**Gallus gallus SDHD – Succinate dehydrogenase [ubiquinone] cytochrome b small subunit**

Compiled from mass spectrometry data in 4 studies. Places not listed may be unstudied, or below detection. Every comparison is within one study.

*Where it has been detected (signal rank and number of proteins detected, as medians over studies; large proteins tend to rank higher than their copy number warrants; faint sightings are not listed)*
- liver: #1300 of 5300 (1 study)
- midbrain: #3800 of 5800 (1 study)

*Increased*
- chondrogenic micromass cultures from chicken embryonic limb bud chondroprogenitor cells | day 15 vs day 1 of chondrogenic culture | 1.8× (n=3)

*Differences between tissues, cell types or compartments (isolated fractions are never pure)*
- Gallus gallus embryo cells | migrasomes (trypsin) vs cell body | 2× higher (n=2)